**Salmo salar COR1A, Coronin**

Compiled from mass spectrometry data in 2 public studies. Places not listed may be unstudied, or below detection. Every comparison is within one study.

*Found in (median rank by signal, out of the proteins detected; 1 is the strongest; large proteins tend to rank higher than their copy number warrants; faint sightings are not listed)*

• skin mucus [no. 340 of 860 (1 study)]
• pituitary gland [no. 1600 of 9400 (1 study)]
• medulla oblongata [no. 1800 of 9100 (1 study)]
• telencephalon [no. 1900 of 9700 (1 study)]
• optic tectum [no. 2000 of 9400 (1 study)]
• cerebellum [no. 2800 of 9300 (1 study)]